Phf21a – PHD finger protein 21A, Mus musculus

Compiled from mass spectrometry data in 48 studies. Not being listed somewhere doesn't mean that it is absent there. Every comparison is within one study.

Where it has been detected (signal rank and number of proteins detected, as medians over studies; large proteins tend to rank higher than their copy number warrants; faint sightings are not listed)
  cortical neurons — #3000 of 7000 (2 studies, 2600 to 3400)
  NIH-3T3 cells — #2900 of 5700 (1 study)
  primary neurons — #3800 of 9200 (1 study)
  spinal cord stem cell cultures — #4000 of 7700 (1 study)
  embryonic stem cells — #3800 of 6800 (3 studies, 3400 to 4700)
  E0771 cells — #3700 of 6000 (1 study)
  embryonic fibroblasts — #4600 of 8800 (3 studies, 1800 to 6100)
  Neuro-2a cells — #4200 of 7200 (2 studies, 4000 to 4400)
  embryo head — #4400 of 7400 (1 study)
  microglia — #4200 of 6600 (2 studies, 4100 to 4200)
  retina — #4000 of 5800 (1 study)
  CD8+ T cells — #4600 of 7700 (1 study)
  prefrontal cortex — #4300 of 6400 (1 study)
  ML-1 cells — #4500 of 7000 (1 study)
  CD4+ T cells — #4900 of 7100 (1 study)
  lymph node T cells — #4800 of 7000 (1 study)
  hepatoma cells — #5400 of 8600 (1 study)
  blood progenitor cells — #5400 of 8300 (1 study)
  brain — #6300 of 9900 (1 study)

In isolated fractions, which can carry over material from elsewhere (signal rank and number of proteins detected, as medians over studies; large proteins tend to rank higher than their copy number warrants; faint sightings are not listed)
  forebrain excitatory neurons, nucleus — #560 of 2100 (1 study)
  C2C12 cells, nucleus — #1600 of 5800 (1 study)

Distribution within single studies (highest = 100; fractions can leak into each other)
  fractions of neural stem cells: nucleus 100, whole 33, cytosol 7

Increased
  mouse embryonic fibroblasts and early iPSC colonies during reprogramming with Yamanaka factors | CYLD-deficient vs wild-type, day 4 of reprogramming | 2.2x (n=3)
  mouse embryonic stem cells (E14TG2a) differentiated towards epiblast-like cells | 24 h of epiblast-like cell induction vs untreated | 2.6x (n=4)
  mouse E14 embryonic stem cells | mTOR inhibitor (48 h) vs untreated | 2.3x (n=3)
  mouse CCE embryonic stem cells | Lsd1 knockout vs wild type | 1.3x (n=4)
  back skin of adult mice | imiquimod with vehicle gel vs vehicle gel only | quantified only in IMQ + vehicle (n=6)
  sorted male germ cells from mouse testis | early pachytene vs zygotene spermatocytes | 1.7x (n=3)

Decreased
  membrane fraction of bone marrow cells from INR leukemic mice co-cultured with bone marrow endothelial cells | Compound 27 Elovl1 inhibitor (7 days) vs vehicle | 1.7x (n=3)
  brain of C57BL/6J mice | 4 weeks vs 1 week of age | 2.7x (n=9)
  mouse embryonic fibroblasts and early iPSC colonies during reprogramming with Yamanaka factors | day 3 vs day 0 of reprogramming, CYLD-deficient | 1.6x (n=3)
  kidney of C57BL/6J mice | 4 weeks vs 1 week of age | 5.3x (n=10)
  Lin-negative leukemia stem cells sorted from spleens of leukemic mice | Slc6a6 (TauT) knockout vs wild type | 2.9x (n=5)
  cultured primary mouse mast cells | IL-4 and IL-33 vs untreated | 1.6x (n=4)
  cultured primary mouse mast cells | IgE, IL-4 and IL-33 vs untreated | 2.1x (n=4)
  mouse embryonic fibroblast (MEF) cells | osmotic stress (sucrose 450 mosm/L, 24 h) vs control medium, both mock transfected | 2.7x (n=5)
  sorted male germ cells from mouse testis | round spermatids vs late diplotene spermatocytes | 1.9x (n=3)
  back skin of adult mice | cligosiban vs vehicle gel, both with imiquimod | 3.6x (n=6)
  back skin of adult mice | anti-IL-17RA antibody vs vehicle gel, both with imiquimod | 2.2x (n=6)
  sorted male germ cells from mouse testis | zygotene vs leptotene spermatocytes | 2.7x (n=3)

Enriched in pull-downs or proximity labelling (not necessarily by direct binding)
  immunoprecipitates from brain hemispheres of newborn (P0) mice | anti-MYT1L pull-down vs IgG control, in wild-type mice | quantified only in WT MYT1L IP (n=3)
  immunoprecipitates from brain hemispheres of newborn (P0) mice | anti-MYT1L pull-down vs IgG control, in heterozygous Myt1l mutant mice | 240x (n=3)
  immunoprecipitates from brain hemispheres of newborn (P0) mice | anti-MYT1L pull-down vs IgG control, in homozygous Myt1l mutant mice | 430x (n=3)
  BioID streptavidin pull-downs from cultured mouse cortical neurons | MECP2 BioID pull-down vs luciferase BioID control | 3.1x (n=3)
  anti-FLAG pull-downs from mouse embryonic fibroblasts | HDAC1-FLAG pull-down vs control pull-down | quantified only in HDAC1-FLAG (n=4)
  streptavidin pull-downs from mouse embryonic stem cells stably expressing BirA* fusion proteins | BirA*-LSD1 pull-down vs BirA*-NLS, before retinoic acid | 140x (n=4)
  streptavidin pull-downs from mouse embryonic stem cells stably expressing BirA* fusion proteins | BirA*-LSD1 pull-down vs BirA*-NLS, retinoic acid for 24 h | 150x (n=4)
  streptavidin pull-downs from mouse embryonic stem cells stably expressing BirA* fusion proteins | BirA*-LSD1 pull-down vs BirA*-NLS, retinoic acid for 66 h | 210x (n=4)
  anti-FLAG pull-downs from Hdac1/2 double-knockout mouse embryonic stem cells | wild-type HDAC1-Flag pull-down vs no-rescue control pull-down | quantified only in HDAC1 WT (n=4)
  streptavidin pull-downs of TurboID-biotinylated proteins from mouse N2a neuroblastoma cells stably expressing TurboID, labelled with 50 µM biotin for 30 min | BIN1 isoform 1-TurboID vs cytosolic TurboID proximity labeling | 2.6x (n=3)
  streptavidin pull-downs of biotinylated proteins from S-phase synchronized mouse NIH3T3 cells | POLE3-TurboID pull-down vs control | quantified only in POLE3 (n=2)

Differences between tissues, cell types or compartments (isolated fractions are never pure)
  mouse neural stem cells | nucleus vs whole cell input | 3x higher (n=4)
  mouse neural stem cells | nucleus vs cytosol | 13x higher (n=4)

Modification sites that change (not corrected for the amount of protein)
  T453 phosphorylation (Q6ZPK0): mouse 3T3-L1 adipocytes differentiated in culture | insulin (100 nM, 10 min) vs no insulin, in control cells | quantified only in control insulin (n=6)
  T453 phosphorylation (Q6ZPK0): mouse Ba/F3 pro-B cells expressing JAK2 | JAK2 V617F vs wild-type JAK2, both untreated | 1.9x higher (n=4)
  T453 phosphorylation (Q6ZPK0): mouse Ba/F3 pro-B cells expressing JAK2 | ruxolitinib and EPO vs EPO alone, wild-type JAK2 | quantified only in WT EPO (n=4)